## C6orf120 (UPF0669 protein C6orf120), Homo sapiens

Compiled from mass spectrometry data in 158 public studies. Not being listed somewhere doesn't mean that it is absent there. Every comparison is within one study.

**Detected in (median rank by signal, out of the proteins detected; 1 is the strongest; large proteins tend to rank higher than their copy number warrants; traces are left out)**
MelJuSo cells: no. 400 of 6700 (1 study)
urine: no. 710 of 2100 (4 studies, 640 to 1000)
blood plasma: no. 540 of 840 (1 study)
temporal artery: no. 1500 of 4200 (1 study)
SK-N-BE(2)-C cells: no. 1700 of 4700 (1 study)
sperm: no. 1800 of 5000 (3 studies, 1400 to 3000)
IMR-90 cells: no. 2200 of 7500 (1 study)
2-cell embryo: no. 2200 of 6100 (1 study)
germinal vesicle oocytes: no. 2200 of 6000 (1 study)
glioblastoma primary cells: no. 1600 of 3200 (1 study)
neutrophils: no. 2000 of 5000 (1 study)
THP-1 macrophages: no. 2200 of 5500 (3 studies, 1800 to 2700)
AML blasts: no. 2200 of 5800 (2 studies, 1400 to 3000)
jejunal enterocytes: no. 2300 of 6200 (1 study)
primary hepatocytes: no. 2400 of 5400 (2 studies)
occipital artery: no. 2200 of 4200 (1 study)
BeWo b30 cells: no. 2000 of 3400 (1 study)
skin fibroblasts: no. 2400 of 4500 (1 study)
hepatocytes: no. 2300 of 4300 (2 studies, 2300 to 2400)
induced pluripotent stem cells: no. 3200 of 7800 (5 studies, 2600 to 4100)
HepG2 cells: no. 3000 of 6400 (8 studies, middle half 2300 to 4200)
Huh7 cells: no. 3600 of 9000 (4 studies, 1700 to 5400)
C3A cells: no. 2200 of 3400 (1 study)
liver: no. 2700 of 4900 (9 studies, middle half 1800 to 3400)
mesenchymal stem cells: no. 3400 of 7500 (1 study)
LNCaP cells: no. 3100 of 6300 (1 study)
monocyte-derived macrophages: no. 3100 of 6300 (2 studies, 2600 to 3600)
HepAD38 cells: no. 2600 of 4400 (1 study)
SK-HEP-1 cells: no. 2400 of 3600 (1 study)
RCC4 cells: no. 3200 of 6300 (1 study)
HT-1080 cells: no. 2500 of 3900 (1 study)
A549-ACE2 cells (Homo sapiens with Severe acute respiratory syndrome-related coronavirus): no. 3100 of 5700 (1 study)
kidney: no. 3300 of 6400 (1 study)
451Lu cells: no. 2600 of 4000 (1 study)
OV231 cells: no. 3600 of 7200 (1 study)
NT2-D1 cells: no. 3000 of 5000 (1 study)
iPSC-derived cardiomyocytes: no. 4500 of 11000 (1 study)
A549-ACE2 cells (Homo sapiens with Severe acute respiratory syndrome coronavirus 2): no. 3200 of 5700 (1 study)
microglia: no. 3600 of 7200 (1 study)
MV4-11 cells: no. 3100 of 5200 (2 studies, 2500 to 3700)
proximal tubular epithelial cells: no. 3500 of 6400 (1 study)
peripheral blood AML blasts: no. 3200 of 5500 (1 study)
HEK293 cells: no. 3600 of 6800 (17 studies, middle half 2900 to 4500)
jejunal mucosa: no. 3500 of 6400 (1 study)
intestinal organoid monolayers (Homo sapiens with microbial community): no. 3500 of 6300 (1 study)
HSMM-C3 cells: no. 2900 of 4100 (1 study)
leukemic stem/progenitor cells: no. 4000 of 7800 (1 study)
MDA-MB-231 cells: no. 4300 of 9300 (3 studies, 4100 to 5700)
DKFZ-BT66 cells: no. 3400 of 5700 (1 study)
K562 cells: no. 3700 of 6800 (4 studies, 3300 to 5200)
MIA PaCa-2 cells: no. 3800 of 6900 (2 studies, 3100 to 4500)
HEK293T cells: no. 3500 of 5800 (9 studies, middle half 3000 to 4900)
lentoid bodies: no. 4200 of 8700 (1 study)
peripheral blood leukemia cells: no. 3400 of 5600 (2 studies, 3300 to 3600)
kidney endothelial cells: no. 4200 of 8500 (1 study)
jejunal enteroids: no. 3800 of 6700 (1 study)
GAMG cells: no. 3900 of 7000 (2 studies, 3300 to 4500)
aortic endothelial cells: no. 4300 of 8600 (1 study)
lung endothelial cells: no. 4300 of 8500 (1 study)
A549-ACE2 cells: no. 3500 of 5700 (1 study)
HL-60 cells: no. 3600 of 5700 (1 study)
MOLM-13 cells: no. 3600 of 5800 (1 study)
iPSC-derived neurons: no. 3900 of 6800 (2 studies, 3600 to 4200)
endothelial colony forming cells: no. 4400 of 8300 (1 study)
fibroblasts: no. 4200 of 7600 (1 study)
brain endothelial cells: no. 4500 of 8500 (1 study)
MCF7 cells: no. 4200 of 7400 (2 studies, 2800 to 5500)
NCI-H2030 cells: no. 3500 of 5000 (1 study)
mobilized peripheral blood CD34+ cells: no. 4500 of 8300 (1 study)
NB4 cells: no. 3800 of 6000 (1 study)
bronchial epithelial cells: no. 3600 of 5500 (1 study)
iPSC-derived cardiac cells: no. 4100 of 6800 (1 study)
UM-UC-3 cells: no. 3500 of 5200 (1 study)
U2OS cells: no. 4100 of 7000 (4 studies, 2400 to 5800)
CD4+ T cells: no. 4300 of 7700 (1 study)
A549 cells (Homo sapiens with Influenza A virus): no. 3700 of 5600 (1 study)
RKO cells: no. 4100 of 6700 (2 studies, 3200 to 5000)
U-87 MG cells: no. 4400 of 7400 (1 study)
OCI-AML2 cells: no. 4000 of 6100 (1 study)
SK-MEL-2 cells: no. 4100 of 6600 (1 study)
tumor pericytes: no. 3800 of 5600 (1 study)
bronchial epithelial cells (Homo sapiens with Severe acute respiratory syndrome-related coronavirus): no. 3800 of 5400 (1 study)
induced hepatocytes: no. 3900 of 5900 (1 study)
cardiac endothelial cells: no. 4700 of 8400 (1 study)
Jurkat cells: no. 4100 of 6200 (1 study)
pancreatic cancer cells: no. 4100 of 6300 (1 study)
blood outgrowth endothelial cells: no. 4800 of 8300 (1 study)
liver endothelial cells: no. 4800 of 8400 (1 study)
HCT116 cells: no. 4500 of 7300 (4 studies, 3400 to 5400)
HFF-1 cells: no. 4500 of 7200 (2 studies, 3600 to 5400)
LPS141 cells: no. 4400 of 6600 (1 study)
SH-SY5Y cells: no. 4500 of 6600 (2 studies, 3900 to 5000)
SK-MEL-28 cells: no. 5800 of 11000 (1 study)
skin tumor: no. 4500 of 6500 (1 study)
PANC-1 cells: no. 5200 of 8500 (2 studies, 4700 to 5600)
prostate cancer cells: no. 5200 of 8400 (2 studies, 4600 to 5800)
KM12 cells: no. 4700 of 6700 (1 study)
HUVEC: no. 5400 of 8900 (2 studies, 4500 to 6300)
colorectal tumor: no. 5900 of 10000 (1 study)
induced neurons: no. 5600 of 8700 (2 studies, 4700 to 6400)
A549 cells: no. 5600 of 8200 (3 studies, 3600 to 6600)
iPSC-derived macrophages: no. 6300 of 9100 (1 study)
1321N1 cells: no. 7100 of 11000 (1 study)

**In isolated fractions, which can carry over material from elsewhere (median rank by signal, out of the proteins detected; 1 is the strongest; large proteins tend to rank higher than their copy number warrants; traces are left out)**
IMR-5 cells, plasma membrane: no. 730 of 4500 (1 study)
NB-EBC1 cells, plasma membrane: no. 830 of 5000 (1 study)
fibroblasts, mitochondria-enriched membranes: no. 880 of 3100 (1 study)
Kelly cells, plasma membrane: no. 990 of 3400 (1 study)
SK-N-BE(2)-C cells, plasma membrane: no. 1200 of 4900 (1 study)
SK-N-AS cells, plasma membrane: no. 1300 of 4400 (1 study)
neuroblastoma xenograft, plasma membrane: no. 1300 of 4500 (1 study)
NGP cells, plasma membrane: no. 1500 of 5500 (1 study)

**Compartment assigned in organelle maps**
endoplasmic reticulum (UniProt gives secreted): HEK293 cells, SGBS adipocytes
endoplasmic reticulum, including peroxisome (UniProt gives secreted): HCC827 cells

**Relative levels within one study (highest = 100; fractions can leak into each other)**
MDA-MB-231 cells 100, SUM185PE cells 99, BT-549 cells 79, HCC1599 cells 63, down to HCC2157 cells 32
PLC/PRF/5 cells 100, HLF cells 69, HLE cells 63, Huh7 cells 59, down to SNU-182 cells 25
PLC/PRF/5 cells 100, HLF cells 69, HLE cells 63, Huh7 cells 59, down to PH5CM-LTb1 cells 22
fractions of MDA-MB-231 cells: motile vesicles 100, blebbisomes 89, large extracellular vesicles 87, small extracellular vesicles 11

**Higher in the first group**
human 22Rv1 prostate cancer cells vs human RWPE-1 benign prostate epithelial cells; 22Rv1 prostate cancer cells vs benign RWPE-1 cells, both in MEM: 1.8-fold (n=3)
human HMC3 microglial cells; narciclasine (24 h) vs DMSO: 1.5-fold (n=3)
human HMC3 microglial cells; Torin2 (24 h) vs DMSO: 1.5-fold (n=3)
human HT29 colorectal cancer cells; PHD2 and GSTP1 double knockout vs control: 1.6-fold (n=3)
proliferative early-passage human IMR90 lung fibroblasts; Inflachromene (5 days) vs untreated: 1.9-fold (n=3)
human Ff-I01 iPSCs differentiated into hepatocyte-like cells in 2D culture; day 7 of differentiation vs day 0 iPSCs: 1.8-fold (n=3)
human Ff-I01 iPSCs differentiated into hepatocyte-like cells in 2D culture; day 9 of differentiation vs day 0 iPSCs: 1.7-fold (n=3)
human Ff-I01 iPSCs differentiated into hepatocyte-like cells in 2D culture; day 11 of differentiation vs day 0 iPSCs: 2.3-fold (n=3)
human Ff-I01 iPSCs differentiated into hepatocyte-like cells in 2D culture; day 13 of differentiation vs day 0 iPSCs: 3.1-fold (n=3); this study has 2 more such comparisons
human K029A melanoma cells; chronic BRAF-inhibitor resistant vs parental, both DMSO-treated: 1.6-fold (n=3)
human pancreatic ductal adenocarcinoma cells; JWJ-01-306 (5 days) vs DMSO: 1.6-fold (n=3)
human pancreatic ductal adenocarcinoma cells; sotorasib plus JWJ-01-306 vs sotorasib alone (5 days): 1.9-fold (n=3)
PMA-differentiated human THP-1 macrophages; MVA infection (12 h) vs mock-infected (12 h): 1.4-fold (n=2)
human U251 glioblastoma cells under continuous temozolomide treatment; temozolomide for 6 days vs untreated: 2-fold (n=5)
human U251 glioblastoma cells under continuous temozolomide treatment; temozolomide for 10 days vs untreated: 1.7-fold (n=5)
human UM-Chor1 chordoma cells expressing Cas9; TBXT-inhibiting DARPin D4 vs control DARPin E3_5, both with non-targeting sgRNA: 1.8-fold (n=3)

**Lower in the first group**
10-week cortical organoids differentiated from human induced pluripotent stem cells vs human induced pluripotent stem cells (UCLiOO017-A-1 line); cortical organoids (IDMA medium) vs undifferentiated iPSCs: 2.5-fold (n=3)
human Huh7.5 hepatoma cells transduced with lentivirus; Zika virus infection vs mock, in empty-vector control cells: quantified only in control mock (n=4)
human induced pluripotent stem cells 201B7 vs human dermal fibroblasts HDF1388 in culture; iPSC 201B7 vs parental dermal fibroblasts: 2-fold (n=3)
human KGN granulosa tumor cells; PUM2 siRNA vs non-targeting siRNA: 1.5-fold (n=3)
liver tissue from patients with hepatocellular carcinoma; hepatocellular carcinoma tumor vs adjacent non-tumor tissue: 2.4-fold (n=124)
liver tissue of hepatocellular carcinoma patients; hepatocellular carcinoma tumor vs matched adjacent non-tumor tissue: 2.3-fold (n=8)
in vitro differentiated human SGBS adipocytes; 10 µM TCBPA vs DMSO (4 days): 1.9-fold (n=4)
in vitro differentiated human SGBS adipocytes; 10 µM TBBPA vs DMSO (8 days): 1.8-fold (n=4)
in vitro differentiated human SGBS adipocytes; 10 µM TCBPS vs DMSO (8 days): 2.6-fold (n=4)
human U251 glioblastoma cells under continuous temozolomide treatment; temozolomide for 21 days vs untreated: 1.7-fold (n=5)

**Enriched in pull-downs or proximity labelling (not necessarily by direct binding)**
GFP pull-downs from human cultured epithelial cells; TXNDC15-GFP pull-down vs control IP: quantified only in TXNDC15-GFP IP (n=2)
Strep-Tactin pull-downs from human HEK293 cells with doxycycline-induced tagged protein expression; SLC12A6 pull-down vs GFP-SH control pull-down: 6.2-fold (n=2)
streptavidin pull-downs of biotinylated proteins from human HEK293T cells transiently expressing APEX2 fusion proteins; GPER1-APEX2 proximity labelling vs APEX2-NES control: 2.8-fold (n=3)
streptavidin pull-downs of biotinylated proteins from human HEK293T cells transiently expressing APEX2 fusion proteins; GPER1-APEX2 with estradiol vs APEX2-NES control: 3.1-fold (n=3)
human HEK293T cells expressing EMC3-mScarlet epitope-tag constructs; ER-tag anti-HA IP vs control-tag IP: quantified only in ER IP (n=3)
streptavidin pull-downs of biotinylated proteins from human MRC-5/hTERT lung fibroblasts expressing TurboID fusions; STAT1-TurboID vs TurboID-GFP, no IFN-α2: quantified only in STAT1 0 min (n=3)

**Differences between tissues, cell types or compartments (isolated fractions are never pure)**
Homo sapiens foreskin fibroblasts; nuclear vs cytoplasmic fraction, mock-infected: 4.7-fold higher (n=3)
Homo sapiens; HepG2 cells vs PH5CH hepatocytes: 1.7-fold higher (n=3)
Homo sapiens; HLE cells vs PH5CH hepatocytes: 2.2-fold higher (n=3)
extracellular vesicles from human MDA-MB-231 breast cancer cells; MoVes vs small EVs: 9.9-fold higher (n=3)
human neural stem cells; nucleus vs cytosol: 1.6-fold higher (n=4)